# Proteins released into culture medium by untreated calf knee articular cartilage explants (rows 1–233 of 466)

Full-thickness cartilage disks, including the intact superficial zone, were cut from the femoropatellar groove of 1-2-week-old calves. They were kept for about three weeks in serum-free medium supplemented with insulin, transferrin and selenium. Medium was collected from days 4 to 20, so the list reflects proteins released or secreted by the tissue rather than the tissue's own content.

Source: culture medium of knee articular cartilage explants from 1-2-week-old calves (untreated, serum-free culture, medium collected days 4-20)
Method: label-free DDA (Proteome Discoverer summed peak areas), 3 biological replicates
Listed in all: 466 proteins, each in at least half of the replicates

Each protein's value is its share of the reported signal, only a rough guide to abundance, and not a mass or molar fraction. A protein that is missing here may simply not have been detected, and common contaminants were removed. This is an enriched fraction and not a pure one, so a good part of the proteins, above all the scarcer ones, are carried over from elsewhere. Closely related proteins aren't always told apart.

| rank | symbol | name | amount (ppm) |
| --- | --- | --- | --- |
| 1 | COL2A1 | Collagen alpha-1(II) chain | 410000 |
| 2 | ACAN | Aggrecan core protein | 90000 |
| 3 | SPARC | SPARC | 70000 |
| 4 | COMP | Cartilage oligomeric matrix protein | 52000 |
| 5 | COL11A1 | Collagen alpha-1(XI) chain | 24000 |
| 6 | EPYC | Epiphycan | 20000 |
| 7 | FMOD | Fibromodulin | 13000 |
| 8 | HSPG2 | Heparan sulfate proteoglycan 2 | 13000 |
| 9 | COL9A3 | Collagen type IX alpha 3 chain | 12000 |
| 10 | COL9A1 | Collagen type IX alpha 1 chain | 11000 |
| 11 | COL11A2 | Collagen alpha-2(XI) chain | 9700 |
| 12 | BGN | Biglycan | 9600 |
| 13 | COL12A1 | Collagen alpha-1(XII) chain | 9300 |
| 14 | COL3A1 | Collagen alpha-1(III) chain | 9300 |
| 15 | DPYSL2 | Dihydropyrimidinase-related protein 2 | 8900 |
| 16 | HAPLN1 | Hyaluronan and proteoglycan link protein 1 | 8400 |
| 17 | LOC504773 | Regakine-1 | 8100 |
| 18 | FN1 | Embryo-specific fibronectin 1 transcript variant | 7500 |
| 19 | COL1A1 | Collagen alpha-1(I) chain | 6900 |
| 20 | COL14A1 | Collagen type XIV alpha 1 chain | 6900 |
| 21 | COL6A1 | Collagen type VI alpha 1 chain | 6800 |
| 22 | ENO1 | Alpha-enolase | 5900 |
| 23 | MATN1 | Matrilin-1 | 5600 |
| 24 | NUCB1 | Nucleobindin-1 | 5500 |
| 25 | THBS4 | Thrombospondin-4 | 4600 |
| 26 | MATN3 | Matrilin 3 | 4500 |
| 27 | P4HB | Protein disulfide-isomerase | 4300 |
| 28 | MGP | Matrix Gla protein | 4200 |
| 29 | COL6A3 | Collagen type VI alpha 3 chain | 4200 |
| 30 | AEBP1 | AE binding protein 1 | 4200 |
| 31 | NID2 | Nidogen 2 | 4000 |
| 32 | SCRG1 | SCRG1 protein | 3900 |
| 33 | LOC100337407 | Histone H4 | 3900 |
| 34 | GSN | Gelsolin | 3900 |
| 35 | CHRDL2 | Chordin-like 2 | 3700 |
| 36 | FBLN7 | Fibulin 7 | 3700 |
| 37 | PPIB | Peptidyl-prolyl cis-trans isomerase B | 3400 |
| 38 | EDIL3 | EGF like repeats and discoidin domains 3 | 3200 |
| 39 | CILP2 | Cartilage intermediate layer protein 2 | 3200 |
| 40 | PRG4 | Proteoglycan 4 | 3100 |
| 41 | FSTL1 | Follistatin-related protein 1 | 3000 |
| 42 | RNASE4 | Ribonuclease 4 | 2900 |
| 43 | BRN | Brain ribonuclease | 2700 |
| 44 | COL16A1 | Collagen type XVI alpha 1 chain | 2700 |
| 45 | CLU | Clusterin | 2600 |
| 46 | VIM | Vimentin | 2500 |
| 47 | ADM | Pro-adrenomedullin | 2400 |
| 48 | DCN | Decorin | 2400 |
| 49 | LOC531990 | Histone H3 | 2200 |
| 50 | CSPG4 | Chondroitin sulfate proteoglycan 4 | 2100 |
| 51 | TPI1 | Triosephosphate isomerase | 2100 |
| 52 | TNC | Tenascin C | 2000 |
| 53 | SMOC1 | SPARC related modular calcium binding 1 | 1900 |
| 54 | PLOD1 | Procollagen-lysine,2-oxoglutarate 5-dioxygenase 1 | 1800 |
| 55 | OGN | Mimecan | 1800 |
| 56 | COL9A2 | Collagen type IX alpha 2 chain | 1800 |
| 57 | THBS1 | Thrombospondin-1 | 1800 |
| 58 | HSPA5 | Endoplasmic reticulum chaperone BiP | 1700 |
| 59 | ANGPTL1 | Angiopoietin-related protein 1 | 1700 |
| 60 | CHADL | Chondroadherin like | 1600 |
| 61 | PDIA3 | Protein disulfide-isomerase | 1600 |
| 62 | CHAD | Chondroadherin | 1200 |
| 63 | PKM | Pyruvate kinase | 1200 |
| 64 | PGK1 | Phosphoglycerate kinase 1 | 1200 |
| 65 | EMILIN1 | Elastin microfibril interfacer 1 | 1100 |
| 66 | CYTL1 | Cytokine like 1 | 1100 |
| 67 | COL5A1 | Collagen type V alpha 1 chain | 1100 |
| 68 | XYLT1 | Xylosyltransferase 1 | 1000 |
| 69 | IGFBP5 | Insulin-like growth factor-binding protein 5 | 1000 |
| 70 | CKAP4 | Cytoskeleton associated protein 4 | 1000 |
| 71 | CALR | CALR protein | 980 |
| 72 | PCOLCE | Procollagen C-endopeptidase enhancer | 950 |
| 73 | GAS6 | Growth arrest specific 6 | 950 |
| 74 | UGP2 | UTP--glucose-1-phosphate uridylyltransferase | 930 |
| 75 | FRZB | Secreted frizzled-related protein 3 | 920 |
| 76 | LMNA | Lamin A/C | 920 |
| 77 | ALDOA | Fructose-bisphosphate aldolase | 900 |
| 78 | PDIA4 | Protein disulfide-isomerase A4 | 890 |
| 79 | MSN | Moesin | 840 |
| 80 | VIT | Vitrin | 840 |
| 81 | PGAM1 | Phosphoglycerate mutase 1 | 830 |
| 82 | TIMP1 | Metalloproteinase inhibitor 1 | 790 |
| 83 | SPP1 | Osteopontin | 790 |
| 84 | CNMD | Leukocyte cell-derived chemotaxin 1 | 780 |
| 85 | SMOC2 | Uncharacterized protein | 770 |
| 86 | GREM1 | Gremlin | 760 |
| 87 | LDHA | L-lactate dehydrogenase A chain | 750 |
| 88 | C1QC | C1QC protein | 740 |
| 89 | EFEMP2 | EGF-containing fibulin-like extracellular matrix protein 2 | 700 |
| 90 | CALU | Calumenin | 700 |
| 91 | CTHRC1 | Collagen triple helix repeat containing 1 | 650 |
| 92 | EEF2 | Elongation factor 2 | 640 |
| 93 | APOE | Apolipoprotein E | 640 |
| 94 | YWHAE | 14-3-3 protein epsilon | 640 |
| 95 | ANXA2 | Annexin A2 | 630 |
| 96 | LOXL2 | Lysyl oxidase homolog 2 | 630 |
| 97 | CHI3L1 | Chitinase-3-like protein 1 | 620 |
| 98 | PROS1 | Vitamin K-dependent protein S | 600 |
| 99 | YWHAZ | 14-3-3 protein zeta/delta | 580 |
| 100 | LUM | Lumican | 580 |
| 101 | LECT2 | Leukocyte cell-derived chemotaxin-2 | 560 |
| 102 | F1MNQ4 | Superoxide dismutase | 560 |
| 103 | ACTB | Actin, cytoplasmic 1 | 550 |
| 104 | C1QA | Complement C1q subcomponent subunit A | 550 |
| 105 | SOD3 | Superoxide dismutase | 520 |
| 106 | MFGE8 | Lactadherin | 510 |
| 107 | HTRA1 | Serine protease HTRA1 | 500 |
| 108 | MIA | Melanoma-derived growth regulatory protein | 500 |
| 109 | SERPINB1 | Leukocyte elastase inhibitor | 480 |
| 110 | PEBP1 | Phosphatidylethanolamine-binding protein 1 | 480 |
| 111 | COL15A1 | Collagen type XV alpha 1 chain | 470 |
| 112 | RPS27A | Ubiquitin-ribosomal protein eS31 fusion protein | 470 |
| 113 | HIST1H2BM | Histone H2B | 470 |
| 114 | QSOX1 | Sulfhydryl oxidase | 470 |
| 115 | MFAP2 | Microfibrillar-associated protein 2 | 470 |
| 116 | MFI2 | Melanotransferrin | 460 |
| 117 | ANXA8 | Annexin A8 | 460 |
| 118 | TIMP2 | Metalloproteinase inhibitor 2 | 440 |
| 119 | CLSTN1 | Calsyntenin 1 | 440 |
| 120 | LOXL3 | Lysyl oxidase like 3 | 430 |
| 121 | SUSD5 | Sushi domain containing 5 | 430 |
| 122 | RARRES2 | Retinoic acid receptor responder protein 2 | 420 |
| 123 | EZR | Ezrin | 410 |
| 124 | TMSB4X | Uncharacterized protein | 410 |
| 125 | PARK7 | Parkinson disease protein 7 homolog | 380 |
| 126 | F1N2N1 | Uncharacterized protein | 380 |
| 127 | F1N3L5 | Uncharacterized protein | 380 |
| 128 | CD109 | CD109 molecule | 360 |
| 129 | MATN4 | Matrilin 4 | 360 |
| 130 | LDHB | L-lactate dehydrogenase B chain | 350 |
| 131 | TKT | TKT protein | 330 |
| 132 | PDIA6 | PDIA6 protein | 330 |
| 133 | GPI | Glucose-6-phosphate isomerase | 320 |
| 134 | PRDX1 | Peroxiredoxin-1 | 320 |
| 135 | ACTN4 | Alpha-actinin-4 | 320 |
| 136 | C1QB | Complement C1q subcomponent subunit B | 320 |
| 137 | G3X6S5 | Uncharacterized protein | 310 |
| 138 | RRBP1 | Ribosome binding protein 1 | 310 |
| 139 | ANG1 | Angiogenin-1 | 300 |
| 140 | SPON1 | Spondin-1 | 300 |
| 141 | SCG5 | Secretogranin V | 290 |
| 142 | HSP90B1 | Endoplasmin | 290 |
| 143 | B2M | Beta-2-microglobulin | 290 |
| 144 | GAPDH | Glyceraldehyde-3-phosphate dehydrogenase | 280 |
| 145 | MMP3 | Matrix metalloproteinase | 280 |
| 146 | COL1A2 | Collagen alpha-2(I) chain | 270 |
| 147 | HSP90AA1 | Heat shock protein HSP 90-alpha | 250 |
| 148 | CLEC3A | C-type lectin domain family 3 member A | 250 |
| 149 | CHST11 | Carbohydrate sulfotransferase | 250 |
| 150 | PXYLP1 | 2-phosphoxylose phosphatase 1 | 240 |
| 151 | VEGFA | Vascular endothelial growth factor A | 240 |
| 152 | RCN1 | Reticulocalbin 1 | 240 |
| 153 | NME2 | Nucleoside diphosphate kinase B | 230 |
| 154 | PGLYRP1 | Peptidoglycan recognition protein 1 | 230 |
| 155 | PRDX4 | Peroxiredoxin-4 | 230 |
| 156 | PRKCSH | Glucosidase 2 subunit beta | 220 |
| 157 | KRT18 | Keratin 18 | 220 |
| 158 | IGFBP4 | Insulin-like growth factor-binding protein 4 | 220 |
| 159 | SERPINH1 | Serpin H1 | 210 |
| 160 | RCN3 | Reticulocalbin-3 | 210 |
| 161 | VCAN | Versican core protein | 200 |
| 162 | PGM1 | Phosphoglucomutase-1 | 200 |
| 163 | TALDO1 | Transaldolase | 190 |
| 164 | CLIC4 | Chloride intracellular channel protein 4 | 190 |
| 165 | CLEC3B | Tetranectin | 180 |
| 166 | GANAB | Glucosidase II alpha subunit | 180 |
| 167 | MDH1 | Malate dehydrogenase, cytoplasmic | 170 |
| 168 | AHNAK | AHNAK nucleoprotein | 170 |
| 169 | E1B9F6 | Elongation factor 1-alpha | 170 |
| 170 | IGFBP6 | Insulin-like growth factor-binding protein 6 | 170 |
| 171 | APP | Amyloid beta (A4) protein | 160 |
| 172 | IGF2 | Insulin-like growth factor 2 | 160 |
| 173 | GPC1 | Glypican-1 | 160 |
| 174 | PTGDS | Prostaglandin-H2 D-isomerase | 160 |
| 175 | CTSB | Cathepsin B | 160 |
| 176 | YWHAQ | 14-3-3 protein theta | 150 |
| 177 | HNRNPA2B1 | Heterogeneous nuclear ribonucleoproteins A2/B1 | 150 |
| 178 | HSPA1B | Heat shock 70 kDa protein 1B | 150 |
| 179 | COL6A2 | Collagen type VI alpha 2 chain | 150 |
| 180 | ALDOC | Fructose-bisphosphate aldolase | 150 |
| 181 | TXN | Thioredoxin | 150 |
| 182 | LAMA4 | Uncharacterized protein | 150 |
| 183 | LOX | LOX protein | 150 |
| 184 | DAG1 | Dystroglycan | 150 |
| 185 | CRISPLD1 | CRISPLD1 protein | 150 |
| 186 | PDGFRL | Platelet-derived growth factor receptor-like protein | 140 |
| 187 | SEMA3C | Semaphorin-3C | 140 |
| 188 | PLOD2 | PLOD2 protein | 140 |
| 189 | YWHAB | 14-3-3 protein beta/alpha | 130 |
| 190 | IDH1 | Isocitrate dehydrogenase | 130 |
| 191 | FABP5 | Fatty acid-binding protein 5 | 130 |
| 192 | MMP2 | Matrix metalloproteinase | 130 |
| 193 | HSPA8 | Heat shock cognate 71 kDa protein | 120 |
| 194 | HIST1H2AJ | Histone H2A | 120 |
| 195 | HNRNPA1 | Heterogeneous nuclear ribonucleoprotein A1 | 120 |
| 196 | AKR1A1 | Aldo-keto reductase family 1 member A1 | 120 |
| 197 | DBI | Acyl-CoA-binding protein | 120 |
| 198 | GDI2 | Rab GDP dissociation inhibitor beta | 120 |
| 199 | NUCB2 | Nucleobindin 2 | 120 |
| 200 | PLEC | Plectin | 120 |
| 201 | SCUBE2 | Signal peptide, CUB domain and EGF like domain containing 2 | 120 |
| 202 | VASN | Uncharacterized protein | 120 |
| 203 | HDGF | Hepatoma-derived growth factor | 120 |
| 204 | PLXDC2 | Plexin domain containing 2 | 110 |
| 205 | HMGB1 | High mobility group protein B1 | 110 |
| 206 | IGFBP7 | Insulin like growth factor binding protein 7 | 110 |
| 207 | HPRT1 | Hypoxanthine-guanine phosphoribosyltransferase | 110 |
| 208 | GALNT2 | Polypeptide N-acetylgalactosaminyltransferase | 110 |
| 209 | SULF2 | Sulfatase 2 | 110 |
| 210 | RPLP2 | Large ribosomal subunit protein P2 | 110 |
| 211 | ACTA2 | Actin, aortic smooth muscle | 110 |
| 212 | MATN2 | Uncharacterized protein | 110 |
| 213 | SERPINE2 | Serpin family E member 2 | 110 |
| 214 | S100A1 | Protein S100 | 110 |
| 215 | CLEC11A | C-type lectin domain containing 11A | 100 |
| 216 | CCN2 | CCN family member 2 | 100 |
| 217 | LTBP4 | Latent transforming growth factor beta binding protein 4 | 99 |
| 218 | THBS2 | Thrombospondin-2 | 98 |
| 219 | NCL | Uncharacterized protein | 96 |
| 220 | ENPP2 | Autotaxin | 90 |
| 221 | ABI3BP | ABI family, member 3 (NESH) binding protein | 88 |
| 222 | SERPING1 | Uncharacterized protein | 88 |
| 223 | LGALS3 | Galectin | 85 |
| 224 | GSTP1 | Glutathione S-transferase P | 84 |
| 225 | PAM | Peptidyl-glycine alpha-amidating monooxygenase | 84 |
| 226 | LTBP2 | Latent-transforming growth factor beta-binding protein 2 | 82 |
| 227 | SRSF2 | Serine/arginine-rich splicing factor 2 | 82 |
| 228 | CGREF1 | Cell growth regulator with EF-hand domain 1 | 78 |
| 229 | STC2 | Stanniocalcin 2 | 78 |
| 230 | FLNB | Filamin B | 78 |
| 231 | WDR1 | WD repeat-containing protein 1 | 78 |
| 232 | CDON | Cell adhesion associated, oncogene regulated | 78 |
| 233 | SET | Uncharacterized protein | 76 |

Cartilage extracellular matrix components lead the list: type II collagen, aggrecan, COMP, collagens IX and XI, fibromodulin, matrilins and link protein. Proteoglycan 4 (lubricin) also appears, a product of the superficial zone that was left intact. The values are each protein's percentage share of the total signal in the medium, not absolute amounts. The explants come from very young animals, so some proteins may reflect growing rather than adult cartilage.